# Rattus norvegicus Wbscr17 Protein Wbscr17

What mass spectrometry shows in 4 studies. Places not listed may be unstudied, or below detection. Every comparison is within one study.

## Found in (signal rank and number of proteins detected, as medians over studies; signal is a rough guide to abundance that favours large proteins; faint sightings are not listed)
  frontal cortex	no. 3300 of 6700 (1 study)
  cultured neuronal cells	no. 3400 of 6300 (1 study)
  hippocampus	no. 3300 of 5600 (1 study)

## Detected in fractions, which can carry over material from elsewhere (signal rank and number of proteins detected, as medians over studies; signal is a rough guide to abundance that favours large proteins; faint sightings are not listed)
  L6 myoblasts, membranes	no. 500 of 6200 (1 study)

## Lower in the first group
  1 day of differentiation vs undifferentiated myoblasts — membrane-enriched fraction of rat L6 myoblast cell line differentiated into myotubes — 1.3-fold (n=3)
  3 days of differentiation vs undifferentiated myoblasts — membrane-enriched fraction of rat L6 myoblast cell line differentiated into myotubes — 2.4-fold (n=3)
  7-day myotubes vs undifferentiated myoblasts — membrane-enriched fraction of rat L6 myoblast cell line differentiated into myotubes — 5.1-fold (n=3)